**Mus musculus Pex5l PEX5-related protein [Q8C437]**

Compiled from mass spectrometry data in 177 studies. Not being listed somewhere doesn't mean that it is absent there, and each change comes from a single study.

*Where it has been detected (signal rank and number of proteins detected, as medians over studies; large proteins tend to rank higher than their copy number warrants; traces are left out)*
corpus callosum	no. 770 of 5100 (2 studies, 720 to 830)
cortex	no. 1000 of 5400 (2 studies, 660 to 1400)
dentate gyrus	no. 880 of 3800 (2 studies, 720 to 1000)
thalamus	no. 1000 of 5200 (2 studies, 900 to 1200)
MIN6 cells	no. 1300 of 8300 (1 study)
ventral tegmental area	no. 900 of 3200 (1 study)
hypothalamus	no. 1400 of 6300 (7 studies, 1100 to 2100)
frontal cortex	no. 1300 of 5400 (2 studies, 1200 to 1300)
hippocampus	no. 1200 of 4300 (42 studies, middle half 920 to 1500)
midbrain	no. 1300 of 5100 (1 study)
cerebral cortex	no. 1300 of 5000 (13 studies, middle half 1000 to 1600)
nucleus accumbens	no. 1300 of 5400 (1 study)
retina	no. 1300 of 4400 (13 studies, middle half 1200 to 1600)
prefrontal cortex	no. 1400 of 5100 (3 studies, 1200 to 2200)
forebrain	no. 1700 of 7600 (1 study)
brain	no. 1300 of 4400 (41 studies, middle half 1100 to 1600)
neural retina	no. 1600 of 6200 (2 studies, 1500 to 1600)
spinal cord	no. 1200 of 3400 (4 studies, 860 to 1400)
cerebellum	no. 1700 of 5700 (8 studies, middle half 1600 to 2100)
striatum	no. 1700 of 5700 (7 studies, 1200 to 2300)
astrocytes	no. 1800 of 6200 (1 study)
peripheral nerve	no. 1300 of 2900 (1 study)
hippocampal CA pyramidal cell layer	no. 1500 of 3800 (1 study)
medial forebrain bundle	no. 970 of 1500 (1 study)
ventral mesencephalon	no. 970 of 1500 (1 study)
lens fiber cells	no. 1300 of 2300 (1 study)
cultured hippocampal neurons	no. 1800 of 4400 (1 study)
olfactory bulb	no. 1700 of 3600 (3 studies, 1600 to 2000)
sciatic nerve	no. 2200 of 5500 (6 studies, 1200 to 3000)
dorsal root ganglion	no. 2700 of 7900 (3 studies, 2400 to 2800)
medial prefrontal cortex	no. 1600 of 2400 (1 study)
mixed forebrain culture	no. 2300 of 3300 (1 study)
hippocampal neurons	no. 3400 of 7300 (2 studies, 3100 to 3800)
cortical neurons	no. 3200 of 5900 (2 studies, 2300 to 4000)
pancreatic islets	no. 3800 of 8500 (2 studies, 3600 to 4000)
round spermatids	no. 3100 of 5200 (1 study)
forebrain excitatory neurons	no. 2900 of 4700 (1 study)
primary neurons	no. 4800 of 9200 (1 study)

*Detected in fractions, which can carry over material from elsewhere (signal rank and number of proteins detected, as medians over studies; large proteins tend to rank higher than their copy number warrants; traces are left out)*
brain and spinal cord, myelin	no. 320 of 4400 (1 study)
cerebral cortex, synaptoneurosomes	no. 750 of 8600 (1 study)
retina photoreceptor segments, photoreceptor segments	no. 520 of 3000 (1 study)
retina outer nuclear layer, outer nuclear layer	no. 720 of 3200 (1 study)
brain, membranes	no. 890 of 4000 (2 studies, 870 to 920)
hippocampus, synaptosomes	no. 1100 of 5000 (3 studies, 920 to 1600)
hippocampus, cytosol	no. 1400 of 7800 (1 study)
spinal cord, insoluble fraction	no. 1100 of 3800 (1 study)
cerebral cortex, synaptosomes	no. 1500 of 6400 (2 studies, 1100 to 1900)
cerebral cortex, cytosol	no. 1800 of 8200 (1 study)
inferior colliculus, synaptosome-enriched P2 fraction	no. 1400 of 4700 (1 study)
striatum, synaptosomes	no. 2100 of 7800 (1 study)

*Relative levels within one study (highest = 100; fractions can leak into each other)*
hippocampus 100, cerebral cortex 76, cerebellum 36
brain 100, liver 16, kidney 14
brain 100
dorsal spinal cord 100, sciatic nerve 29, dorsal root ganglion 22
tectum 100, striatum 71, hippocampus 70, frontal cortex 64, down to cerebellum 35

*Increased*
4 weeks vs 1 week of age [brain of C57BL/6J mice]: 4.4-fold (n=9)
IgE and IL-33 vs untreated [cultured primary mouse mast cells]: 4.2-fold (n=4)

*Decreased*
IL-4 and IL-33 vs untreated [cultured primary mouse mast cells]: 1.7-fold (n=4)
IgE, IL-4 and IL-33 vs untreated [cultured primary mouse mast cells]: 1.6-fold (n=4)
homozygous Gpatch11 exon 4 deletion mutant vs wild type [retina of Gpatch11 wild-type and mutant mice, total lysate (input)]: 1.6-fold (n=4)
rd10 retinal degeneration vs wild type, both dark-reared [retina of dark-reared C57BL/6J mice at about postnatal day 37]: 1.7-fold (n=4)
spared nerve injury vs sham surgery, 14 days after [sciatic nerve of 4-week-old male mice]: 1.6-fold (n=6)
glutamatergic neuron-specific Fbxo7 knockout vs wild type [synaptic membrane fraction from striatum of mice]: 2-fold (n=3)

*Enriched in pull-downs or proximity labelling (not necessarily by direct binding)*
APEX2 labeling vs APEX2-negative control [streptavidin pull-downs from medial forebrain bundle of adult mice with APEX2 expressed in dopaminergic neurons]: quantified only in MFB APEX2 (n=4)
APEX2 labeling vs APEX2-negative control [streptavidin pull-downs from striatum of adult mice with APEX2 expressed in dopaminergic neurons]: quantified only in Str APEX2 (n=4)
APEX2 labeling vs APEX2-negative control [streptavidin pull-downs from ventral midbrain of adult mice with APEX2 expressed in dopaminergic neurons]: quantified only in VM APEX2 (n=4)

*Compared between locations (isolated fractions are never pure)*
isolated brain endothelial cells vs full brain tissue [Mus musculus]: 29-fold lower (n=4)
cerebellum vs frontal cortex [Mus musculus]: 1.8-fold lower (n=8)
dentate gyrus granule cells vs CA pyramidal cells [Mus musculus]: 3-fold lower (n=2)
dorsal spinal cord vs dorsal root ganglia [Mus musculus]: 4.6-fold higher (n=6)
cranial vs spinal motor neurons, both untreated at 0 h [Mus musculus]: 1.9-fold higher (n=2)
kidney vs brain [Mus musculus]: 7.5-fold lower (n=2)
liver vs brain [Mus musculus]: 6.4-fold lower (n=2)
outer nuclear layer vs photoreceptor segments, in control mice [Mus musculus]: 1.6-fold lower (n=6)

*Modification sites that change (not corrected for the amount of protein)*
S129 phosphorylation (Q8C437): high KCl (56 mM, 5 min) vs low KCl (5.6 mM, 5 min) [cultured hippocampal neurons from mouse embryos (DIV21)]: 1.5-fold lower (n=4)
S194 phosphorylation (Q8C437): P301S (PS19) tauopathy model vs wild type [brain (anterior left hemisphere) of mice]: 1.5-fold higher (n=4)